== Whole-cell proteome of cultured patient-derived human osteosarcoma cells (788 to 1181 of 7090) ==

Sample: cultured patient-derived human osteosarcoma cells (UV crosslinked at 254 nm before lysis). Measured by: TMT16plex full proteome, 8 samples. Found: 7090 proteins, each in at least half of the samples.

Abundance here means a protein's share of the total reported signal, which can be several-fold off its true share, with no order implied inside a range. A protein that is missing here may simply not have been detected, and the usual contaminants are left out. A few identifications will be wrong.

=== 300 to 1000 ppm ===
gene_name	accession	description
AKR1A1	P14550	Aldo-keto reductase family 1 member A1
ANLN	Q9NQW6	Anillin
AP2B1	P63010	AP-2 complex subunit beta
ARPC1B	O15143	Actin-related protein 2/3 complex subunit 1B
ATP6V1E1	P36543	V-type proton ATPase subunit E 1
C1QBP	Q07021	Complement component 1 Q subcomponent-binding protein, mitochondrial
CARM1	Q86X55	Histone-arginine methyltransferase CARM1
CBR1	P16152	Carbonyl reductase [NADPH] 1
CD109	Q6YHK3	CD109 antigen
CEP170	Q5SW79	Centrosomal protein of 170 kDa
CNDP2	Q96KP4	Cytosolic non-specific dipeptidase
CNN1	P51911	Calponin-1
COL5A1	P20908	Collagen alpha-1(V) chain
CPNE3	O75131	Copine-3
CTPS1	P17812	CTP synthase 1
CUL2	A0A0A0MTN0	Cullin-2
DHFR	P00374	Dihydrofolate reductase
DHX36	Q9H2U1	ATP-dependent DNA/RNA helicase DHX36
DNAJC13	O75165	DnaJ homolog subfamily C member 13
DNAJC3	Q13217	DnaJ homolog subfamily C member 3
EIF3D	O15371	Eukaryotic translation initiation factor 3 subunit D
EIF3G	K7ER90	Eukaryotic translation initiation factor 3 subunit G
FAT1	A0A087WVP1	Protocadherin Fat 1
GCDH	Q92947	Glutaryl-CoA dehydrogenase, mitochondrial
GSTM3	P21266	Glutathione S-transferase Mu 3
LAMC1	P11047	Laminin subunit gamma-1
LASP1	Q14847	LIM and SH3 domain protein 1
LRPAP1	D6REW6	Alpha-2-macroglobulin receptor-associated protein
MAPK1	P28482	Mitogen-activated protein kinase 1
MPRIP	H7C3G6	Myosin phosphatase Rho-interacting protein
MTDH	Q86UE4	Protein LYRIC
MYO1E	Q12965	Unconventional myosin-Ie
NARS	K7EJ19	Asparagine--tRNA ligase, cytoplasmic
NDUFS2	O75306	NADH dehydrogenase [ubiquinone] iron-sulfur protein 2, mitochondrial
NOP56	O00567	Nucleolar protein 56
OPA1	O60313	Dynamin-like GTPase OPA1, mitochondrial
PARK7	Q99497	Parkinson disease protein 7
PCYOX1	Q9UHG3	Prenylcysteine oxidase 1
PDCD5	O14737	Programmed cell death protein 5
PITPNB	P48739	Phosphatidylinositol transfer protein beta isoform
PLIN3	O60664	Perilipin-3
PPA1	Q15181	Inorganic pyrophosphatase
PPFIBP1	Q86W92	Liprin-beta-1
PRPF40A	O75400	Pre-mRNA-processing factor 40 homolog A
PRPF6	O94906	Pre-mRNA-processing factor 6
PSMB2	P49721	Proteasome subunit beta type-2
RANBP1	P43487	Ran-specific GTPase-activating protein
RFC5	P40937	Replication factor C subunit 5
ROCK1	Q13464	Rho-associated protein kinase 1
RRP1B	Q14684	Ribosomal RNA processing protein 1 homolog B
SNRNP70	P08621	U1 small nuclear ribonucleoprotein 70 kDa
SPCS2	A0A087WUC6	Signal peptidase complex subunit 2
SRRM2	Q9UQ35	Serine/arginine repetitive matrix protein 2
SRSF6	Q13247	Serine/arginine-rich splicing factor 6
STOML2	Q9UJZ1	Stomatin-like protein 2, mitochondrial
SUGT1	Q9Y2Z0	Protein SGT1 homolog
SYNE1	Q8NF91	Nesprin-1
TBCE	Q15813	Tubulin-specific chaperone E
TFAM	Q00059	Transcription factor A, mitochondrial
THOC2	Q8NI27	THO complex subunit 2
TLN2	Q9Y4G6	Talin-2
TNKS1BP1	Q9C0C2	182 kDa tankyrase-1-binding protein
TP53BP1	A6NNK5	Tumor suppressor p53-binding protein 1
TPD52L2	O43399	Tumor protein D54
USP5	P45974	Ubiquitin carboxyl-terminal hydrolase 5
WDHD1	O75717	WD repeat and HMG-box DNA-binding protein 1
YLPM1	P49750	YLP motif-containing protein 1

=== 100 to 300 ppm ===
gene	accession	protein_name
ABCB7	A0A087WW65	ATP-binding cassette sub-family B member 7, mitochondrial
ACAA2	A0A0B4J2A4	3-ketoacyl-CoA thiolase, mitochondrial
ACOT7	O00154	Cytosolic acyl coenzyme A thioester hydrolase
ACOX1	Q15067	Peroxisomal acyl-coenzyme A oxidase 1
ACSL4	O60488	Long-chain-fatty-acid--CoA ligase 4
ADK	P55263	Adenosine kinase
ADSL	A0A0A6YY92	Adenylosuccinate lyase
ADSS2	P30520	Adenylosuccinate synthetase isozyme 2
AFG2A	Q8NB90	ATPase family gene 2 protein homolog A
AGL	P35573	Glycogen debranching enzyme
AGPS	O00116	Alkyldihydroxyacetonephosphate synthase, peroxisomal
AHCTF1	Q8WYP5	Protein ELYS
AIMP1	Q12904	Aminoacyl tRNA synthase complex-interacting multifunctional protein 1
AIMP2	Q13155	Aminoacyl tRNA synthase complex-interacting multifunctional protein 2
AK3	Q9UIJ7	GTP:AMP phosphotransferase AK3, mitochondrial
ALDH1L2	Q3SY69	Mitochondrial 10-formyltetrahydrofolate dehydrogenase
ALDH4A1	P30038	Delta-1-pyrroline-5-carboxylate dehydrogenase, mitochondrial
ALDH9A1	P49189	4-trimethylaminobutyraldehyde dehydrogenase
ANKRD17	O75179	Ankyrin repeat domain-containing protein 17
AP1G1	O43747	AP-1 complex subunit gamma-1
AP2M1	A0A087WY71	AP-2 complex subunit mu
APRT	H3BQB1	Adenine phosphoribosyltransferase
ARHGAP1	Q07960	Rho GTPase-activating protein 1
ARHGEF2	Q92974	Rho guanine nucleotide exchange factor 2
ARMC6	Q6NXE6	Armadillo repeat-containing protein 6
ARPC4-TTLL3	F8WCF6	Actin-related protein 2/3 complex subunit 4
ARPC5	O15511	Actin-related protein 2/3 complex subunit 5
ASNA1	A0A087WXS7	
ATL3	F5H6I7	Atlastin-3
ATP5PB	P24539	ATP synthase peripheral stalk subunit b, mitochondrial
ATP6V1C1	P21283	V-type proton ATPase subunit C 1
BLMH	Q13867	Bleomycin hydrolase
BOP1	Q14137	Ribosome biogenesis protein BOP1
BSG	P35613	Basigin
BTF3L4	E9PL10	Transcription factor BTF3
CARS2	Q9HA77	Probable cysteine--tRNA ligase, mitochondrial
CAT	P04040	Catalase
CAVIN1	Q6NZI2	Caveolae-associated protein 1
CBX5	P45973	Chromobox protein homolog 5
CCAR1	Q8IX12	Cell division cycle and apoptosis regulator protein 1
CCDC6	Q16204	Coiled-coil domain-containing protein 6
CD44	H0YD13	CD44 antigen
CHERP	J3QK89	Calcium homeostasis endoplasmic reticulum protein
CHMP1A	F8VUA2	Charged multivesicular body protein 1a
CHMP4B	Q9H444	Charged multivesicular body protein 4b
CIT	O14578	Citron Rho-interacting kinase
CLASP1	C9JP76	CLIP-associating protein 1
CLIC4	Q9Y696	Chloride intracellular channel protein 4
CLINT1	Q14677	Clathrin interactor 1
CMTR1	Q8N1G2	Cap-specific mRNA (nucleoside-2'-O-)-methyltransferase 1
CNN2	B4DDF4	Calponin
CNP	P09543	2',3'-cyclic-nucleotide 3'-phosphodiesterase
COPS2	P61201	COP9 signalosome complex subunit 2
COPS3	Q9UNS2	COP9 signalosome complex subunit 3
COX4I1	P13073	Cytochrome c oxidase subunit 4 isoform 1, mitochondrial
CPSF1	Q10570	Cleavage and polyadenylation specificity factor subunit 1
CRTAP	O75718	Cartilage-associated protein
CSNK2A2	P19784	Casein kinase II subunit alpha'
CSPG4	Q6UVK1	Chondroitin sulfate proteoglycan 4
CSRP1	P21291	Cysteine and glycine-rich protein 1
CTR9	Q6PD62	RNA polymerase-associated protein CTR9 homolog
CUX1	P39880	Homeobox protein cut-like 1
CYFIP1	Q7L576	Cytoplasmic FMR1-interacting protein 1
CYRIB	Q9NUQ9	CYFIP-related Rac1 interactor B
CZIB	Q9NWV4	CXXC motif containing zinc binding protein
DARS2	Q6PI48	Aspartate--tRNA ligase, mitochondrial
DBT	P11182	Lipoamide acyltransferase component of branched-chain alpha-keto acid dehydrogenase complex, mitochondrial
DDOST	A0A0C4DGS1	Dolichyl-diphosphooligosaccharide--protein glycosyltransferase 48 kDa subunit
DDX10	E9PIF2	Probable ATP-dependent RNA helicase DDX10
DDX23	Q9BUQ8	Probable ATP-dependent RNA helicase DDX23
DDX27	Q96GQ7	Probable ATP-dependent RNA helicase DDX27
DDX39B	H0Y400	Spliceosome RNA helicase DDX39B
DIMT1	Q9UNQ2	Dimethyladenosine transferase
DLST	P36957	Dihydrolipoyllysine-residue succinyltransferase component of 2-oxoglutarate dehydrogenase complex, mitochondrial
DNAJA1	P31689	DnaJ homolog subfamily A member 1
DNAJC2	Q99543	DnaJ homolog subfamily C member 2
DNAJC9	Q8WXX5	DnaJ homolog subfamily C member 9
DRG1	Q9Y295	Developmentally-regulated GTP-binding protein 1
EDC4	Q6P2E9	Enhancer of mRNA-decapping protein 4
EEF1E1	O43324	Eukaryotic translation elongation factor 1 epsilon-1
EFL1	Q7Z2Z2	Elongation factor-like GTPase 1
EHD2	Q9NZN4	EH domain-containing protein 2
EHD4	Q9H223	EH domain-containing protein 4
EIF2AK4	Q9P2K8	eIF-2-alpha kinase GCN2
EIF2B1	Q14232	Translation initiation factor eIF2B subunit alpha
EIF3J	O75822	Eukaryotic translation initiation factor 3 subunit J
EIF4A2	Q14240	Eukaryotic initiation factor 4A-II
ELAVL1	Q15717	ELAV-like protein 1
EPHA2	P29317	Ephrin type-A receptor 2
EPS15L1	M0QY01	Epidermal growth factor receptor substrate 15-like 1
ERAP1	Q9NZ08	Endoplasmic reticulum aminopeptidase 1
ERBIN	Q96RT1	Erbin
ERO1A	Q96HE7	ERO1-like protein alpha
ERP29	P30040	Endoplasmic reticulum resident protein 29
ERP44	Q9BS26	Endoplasmic reticulum resident protein 44
ETF1	P62495	Eukaryotic peptide chain release factor subunit 1
ETFB	P38117	Electron transfer flavoprotein subunit beta
EXOC2	Q96KP1	Exocyst complex component 2
FHL1	Q13642	Four and a half LIM domains protein 1
FKBP10	Q96AY3	Peptidyl-prolyl cis-trans isomerase FKBP10
FKBP9	O95302	Peptidyl-prolyl cis-trans isomerase FKBP9
FSCN1	Q16658	Fascin
FTSJ3	Q8IY81	pre-rRNA 2'-O-ribose RNA methyltransferase FTSJ3
FUS	H3BPE7	RNA-binding protein FUS
FXR1	P51114	RNA-binding protein FXR1
GALNT2	Q10471	Polypeptide N-acetylgalactosaminyltransferase 2
GEMIN4	I3L2C7	Gem-associated protein 4
GLUD1	P00367	Glutamate dehydrogenase 1, mitochondrial
GNAS	P63092	Guanine nucleotide-binding protein G(s) subunit alpha isoforms short
GNL2	Q13823	Nucleolar GTP-binding protein 2
GNS	P15586	N-acetylglucosamine-6-sulfatase
GRB2	P62993	Growth factor receptor-bound protein 2
GSR	P00390	Glutathione reductase, mitochondrial
GSS	P48637	Glutathione synthetase
GSTO1	P78417	Glutathione S-transferase omega-1
GTF3C4	Q9UKN8	General transcription factor 3C polypeptide 4
GYS1	P13807	Glycogen [starch] synthase, muscle
H1-10	Q92522	Histone H1.10
HADH	A0A0A0MSE2	Hydroxyacyl-coenzyme A dehydrogenase, mitochondrial
HBS1L	Q9Y450	HBS1-like protein
HERC4	Q5GLZ8	Probable E3 ubiquitin-protein ligase HERC4
HLTF	A0A0C4DGA6	Helicase-like transcription factor
HM13	Q8TCT9	Signal peptide peptidase
HMGB2	P26583	High mobility group protein B2
HNRNPD	Q14103	Heterogeneous nuclear ribonucleoprotein D0
HNRNPDL	A0A087WUK2	Heterogeneous nuclear ribonucleoprotein D-like
HPRT1	P00492	Hypoxanthine-guanine phosphoribosyltransferase
HSD17B12	Q53GQ0	Very-long-chain 3-oxoacyl-CoA reductase
HSPA14	Q0VDF9	Heat shock 70 kDa protein 14
IDE	P14735	Insulin-degrading enzyme
IDH1	O75874	Isocitrate dehydrogenase [NADP] cytoplasmic
IDH2	P48735	Isocitrate dehydrogenase [NADP], mitochondrial
IDH3B	A0A087WZN1	Isocitrate dehydrogenase
IGF2BP2	F8W930	Insulin-like growth factor 2 mRNA-binding protein 2
IGF2BP3	O00425	Insulin-like growth factor 2 mRNA-binding protein 3
ILK	A0A0A0MTH3	Integrin-linked protein kinase
IMPDH1	C9J381	Inosine-5'-monophosphate dehydrogenase
ITGA5	P08648	Integrin alpha-5
IWS1	Q96ST2	Protein IWS1 homolog
KIAA1524	A0A087X211	Protein CIP2A
KIF2A	O00139	Kinesin-like protein KIF2A
KLC1	Q07866	Kinesin light chain 1
KNTC1	P50748	Kinetochore-associated protein 1
LARP7	Q4G0J3	La-related protein 7
LBR	Q14739	Delta(14)-sterol reductase LBR
LETM1	O95202	Mitochondrial proton/calcium exchanger protein
LMAN2	Q12907	Vesicular integral-membrane protein VIP36
LRRC40	Q9H9A6	Leucine-rich repeat-containing protein 40
LRRC59	Q96AG4	Leucine-rich repeat-containing protein 59
MACROH2A1	O75367	Core histone macro-H2A.1
MAN2A1	Q16706	Alpha-mannosidase 2
MANF	A8K878	Mesencephalic astrocyte-derived neurotrophic factor
MAP7D1	Q3KQU3	MAP7 domain-containing protein 1
MAT2B	Q9NZL9	Methionine adenosyltransferase 2 subunit beta
ME2	P23368	NAD-dependent malic enzyme, mitochondrial
METAP1	P53582	Methionine aminopeptidase 1
MRPL17	Q9NRX2	Large ribosomal subunit protein bL17m
MRPL3	E7ETU7	39S ribosomal protein L3, mitochondrial
MRPL37	Q9BZE1	Large ribosomal subunit protein mL37
NAA25	Q14CX7	N-alpha-acetyltransferase 25, NatB auxiliary subunit
NAA50	E7EQ69	N-alpha-acetyltransferase 50
NAP1L4	Q99733	Nucleosome assembly protein 1-like 4
NCAPG	Q9BPX3	Condensin complex subunit 3
NCOR2	Q9Y618	Nuclear receptor corepressor 2
NIFK	Q9BYG3	MKI67 FHA domain-interacting nucleolar phosphoprotein
NRDC	A0A087WYK8	Nardilysin
NT5C2	P49902	Cytosolic purine 5'-nucleotidase
NUDT21	O43809	Cleavage and polyadenylation specificity factor subunit 5
NUDT5	A6NFX8	ADP-sugar pyrophosphatase
NUP133	Q8WUM0	Nuclear pore complex protein Nup133
NUP188	Q5SRE5	Nucleoporin NUP188
NUP50	Q9UKX7	Nuclear pore complex protein Nup50
NXF1	Q9UBU9	Nuclear RNA export factor 1
OAT	P04181	Ornithine aminotransferase, mitochondrial
OGFOD1	A0A0A0MTR2	Prolyl 3-hydroxylase OGFOD1
OGT	O15294	UDP-N-acetylglucosamine--peptide N-acetylglucosaminyltransferase 110 kDa subunit
OSBP	P22059	Oxysterol-binding protein 1
P0DN79	P0DN79	Cystathionine beta-synthase-like protein
PAK1IP1	Q9NWT1	p21-activated protein kinase-interacting protein 1
PALLD	Q8WX93	Palladin
PAPSS1	O43252	Bifunctional 3'-phosphoadenosine 5'-phosphosulfate synthase 1
PBK	Q96KB5	Lymphokine-activated killer T-cell-originated protein kinase
PBRM1	Q86U86	Protein polybromo-1
PCM1	Q15154	Pericentriolar material 1 protein
PDCD10	C9J5C3	Programmed cell death protein 10
PDHA1	P08559	Pyruvate dehydrogenase E1 component subunit alpha, somatic form, mitochondrial
PDLIM7	Q9NR12	PDZ and LIM domain protein 7
PDS5B	Q9NTI5	Sister chromatid cohesion protein PDS5 homolog B
PDXDC1	Q6P996	Pyridoxal-dependent decarboxylase domain-containing protein 1
PEBP1	P30086	Phosphatidylethanolamine-binding protein 1
PFDN2	Q9UHV9	Prefoldin subunit 2
PGAM5	Q96HS1	Serine/threonine-protein phosphatase PGAM5, mitochondrial
PGM3	O95394	Phosphoacetylglucosamine mutase
PHLDB1	Q86UU1	Pleckstrin homology-like domain family B member 1
PKN2	Q16513	Serine/threonine-protein kinase N2
PLCB4	Q15147	1-phosphatidylinositol 4,5-bisphosphate phosphodiesterase beta-4
PLOD2	O00469	Procollagen-lysine,2-oxoglutarate 5-dioxygenase 2
PLXNB2	O15031	Plexin-B2
PMPCA	Q10713	Mitochondrial-processing peptidase subunit alpha
PNO1	Q9NRX1	RNA-binding protein PNO1
POGLUT2	Q6UW63	Protein O-glucosyltransferase 2
POLDIP3	Q9BY77	Polymerase delta-interacting protein 3
POP1	Q99575	Ribonucleases P/MRP protein subunit POP1
POR	P16435	NADPH--cytochrome P450 reductase
PPA2	A0A0C4DGB9	Inorganic pyrophosphatase 2, mitochondrial
PPP2R5D	Q14738	Serine/threonine-protein phosphatase 2A 56 kDa regulatory subunit delta isoform
PPWD1	Q96BP3	Peptidylprolyl isomerase domain and WD repeat-containing protein 1
PRDX2	P32119	Peroxiredoxin-2
PRDX4	Q13162	Peroxiredoxin-4
PRKAR1A	P10644	cAMP-dependent protein kinase type I-alpha regulatory subunit
PRPF31	Q8WWY3	U4/U6 small nuclear ribonucleoprotein Prp31
PRPF4	O43172	U4/U6 small nuclear ribonucleoprotein Prp4
PRRC1	Q96M27	Protein PRRC1
PSMA3	G3V4X5	Proteasome subunit alpha type-3
PSMA7	O14818	Proteasome subunit alpha type-7
PSMB3	A0A087WUL2	Proteasome subunit beta type-3
PSMD6	Q15008	26S proteasome non-ATPase regulatory subunit 6
PSMD8	P48556	26S proteasome non-ATPase regulatory subunit 8
PSME2	A0A087X1Z3	Proteasome activator complex subunit 2
PSME4	Q14997	Proteasome activator complex subunit 4
PTBP1	A6NLN1	Polypyrimidine tract binding protein 1, isoform CRA_b
PTGES3	Q15185	Prostaglandin E synthase 3
PTPN23	Q9H3S7	Tyrosine-protein phosphatase non-receptor type 23
PUM1	Q14671	Pumilio homolog 1
RAB10	P61026	Ras-related protein Rab-10
RAB13	P51153	Ras-related protein Rab-13
RAB14	P61106	Ras-related protein Rab-14
RAB8A	P61006	Ras-related protein Rab-8A
RAP1GDS1	P52306	Rap1 GTPase-GDP dissociation stimulator 1
RBBP4	Q09028	Histone-binding protein RBBP4
RBM17	Q96I25	Splicing factor 45
RBM22	Q9NW64	Pre-mRNA-splicing factor RBM22
RBMX	P38159	RNA-binding motif protein, X chromosome
RCC1	C9JW69	Regulator of chromosome condensation
RCN2	Q14257	Reticulocalbin-2
RIC8A	Q9NPQ8	Chaperone Ric-8A
RNF20	Q5VTR2	E3 ubiquitin-protein ligase BRE1A
RNF40	O75150	E3 ubiquitin-protein ligase BRE1B
RPL18	Q07020	Large ribosomal subunit protein eL18
RPL18A	Q02543	Large ribosomal subunit protein eL20
RPL24	P83731	Large ribosomal subunit protein eL24
RPL34	P49207	Large ribosomal subunit protein eL34
RPL35A	P18077	Large ribosomal subunit protein eL33
RPL36	Q9Y3U8	Large ribosomal subunit protein eL36
RPL38	P63173	Large ribosomal subunit protein eL38
RPS11	P62280	Small ribosomal subunit protein uS17
RPS15A	P62244	Small ribosomal subunit protein uS8
RPS5	M0R0F0	40S ribosomal protein S5
RPS6KA3	P51812	Ribosomal protein S6 kinase alpha-3
RPS7	P62081	Small ribosomal subunit protein eS7
RRP12	Q5JTH9	RRP12-like protein
RSL1D1	O76021	Ribosomal L1 domain-containing protein 1
RTRAF	Q9Y224	RNA transcription, translation and transport factor protein
SACM1L	Q9NTJ5	Phosphatidylinositol-3-phosphatase SAC1
SART1	O43290	U4/U6.U5 tri-snRNP-associated protein 1
SBDS	A0A087X020	Ribosome maturation protein SBDS
SCFD1	Q8WVM8	Sec1 family domain-containing protein 1
SEC16A	O15027	Protein transport protein Sec16A
SEC23A	F5H365	Protein transport protein Sec23A
SEC24D	E9PC44	Protein transport protein Sec24D
SF1	H7C561	Splicing factor 1
SF3B6	Q9Y3B4	Splicing factor 3B subunit 6
SFXN1	Q9H9B4	Sideroflexin-1
SH3GL1	Q99961	Endophilin-A2
SH3PXD2B	A1X283	SH3 and PX domain-containing protein 2B
SKIC2	Q15477	Superkiller complex protein 2
SLC25A13	Q9UJS0	Electrogenic aspartate/glutamate antiporter SLC25A13, mitochondrial
SMARCA4	P51532	SWI/SNF-related matrix-associated actin-dependent regulator of chromatin subfamily A member 4
SMARCC2	F8VXC8	SWI/SNF complex subunit SMARCC2
SMS	P52788	Spermine synthase
SMU1	Q2TAY7	WD40 repeat-containing protein SMU1
SNRPA	P09012	U1 small nuclear ribonucleoprotein A
SRM	P19623	Spermidine synthase
SRP14	P37108	Signal recognition particle 14 kDa protein
SRPRA	P08240	Signal recognition particle receptor subunit alpha
SRPRB	Q9Y5M8	Signal recognition particle receptor subunit beta
SRSF4	A0A0D9SEM4	Serine/arginine-rich-splicing factor 4
SRSF9	Q13242	Serine/arginine-rich splicing factor 9
STAU1	O95793	Double-stranded RNA-binding protein Staufen homolog 1
STUB1	Q9UNE7	E3 ubiquitin-protein ligase CHIP
STX5	Q13190	Syntaxin-5
SUCLA2	Q9P2R7	Succinate--CoA ligase [ADP-forming] subunit beta, mitochondrial
SUGP2	M0R2Z9	SURP and G-patch domain-containing protein 2
SURF4	O15260	Surfeit locus protein 4
SWAP70	Q9UH65	Switch-associated protein 70
SYMPK	Q92797	Symplekin
TBC1D4	O60343	TBC1 domain family member 4
TBCA	E5RIW3	Tubulin-specific chaperone A
TCEB2	B8ZZU8	Transcription elongation factor B (SIII), polypeptide 2 (18kDa, elongin B), isoform CRA_b
TES	Q9UGI8	Testin
THOP1	P52888	Thimet oligopeptidase
THUMPD1	Q9NXG2	THUMP domain-containing protein 1
TMED2	F5GX39	Transmembrane emp24 domain-containing protein 2
TNPO3	Q9Y5L0	Transportin-3
TOMM34	Q15785	Mitochondrial import receptor subunit TOM34
TOMM40	O96008	Mitochondrial import receptor subunit TOM40 homolog
TRA2B	P62995	Transformer-2 protein homolog beta
TRIO	O75962	Triple functional domain protein
TRIP11	Q15643	Thyroid receptor-interacting protein 11
TRIP12	Q14669	E3 ubiquitin-protein ligase TRIP12
TRMT10C	Q7L0Y3	tRNA methyltransferase 10 homolog C
TRNT1	Q96Q11	CCA tRNA nucleotidyltransferase 1, mitochondrial
TSN	E9PGT1	Translin
TUBB6	K7ES63	Tubulin beta-6 chain
TUBGCP2	Q9BSJ2	Gamma-tubulin complex component 2
TXLNA	P40222	Alpha-taxilin
U2SURP	O15042	U2 snRNP-associated SURP motif-containing protein
UBE2N	P61088	Ubiquitin-conjugating enzyme E2 N
UBE2O	Q9C0C9	(E3-independent) E2 ubiquitin-conjugating enzyme
UCHL5	Q9Y5K5	Ubiquitin carboxyl-terminal hydrolase isozyme L5
USP10	Q14694	Ubiquitin carboxyl-terminal hydrolase 10
USP24	Q9UPU5	Ubiquitin carboxyl-terminal hydrolase 24
UTP15	Q8TED0	U3 small nucleolar RNA-associated protein 15 homolog
UTP6	Q9NYH9	U3 small nucleolar RNA-associated protein 6 homolog
VARS	A0A0G2JJT9	Valine--tRNA ligase
VAT1	Q99536	Synaptic vesicle membrane protein VAT-1 homolog
VPS13C	Q709C8	Intermembrane lipid transfer protein VPS13C
WAPL	Q7Z5K2	Wings apart-like protein homolog
WDR3	Q9UNX4	WD repeat-containing protein 3
WDR36	Q8NI36	WD repeat-containing protein 36
WNK1	F5GWT4	Serine/threonine-protein kinase WNK1
XAB2	Q9HCS7	Pre-mRNA-splicing factor SYF1
XPO7	E7ESC6	Exportin-7
YTHDC1	J3QR07	YTH domain-containing protein 1
ZNF326	Q5BKZ1	DBIRD complex subunit ZNF326
ZW10	O43264	Centromere/kinetochore protein zw10 homolog
ZYX	Q15942	Zyxin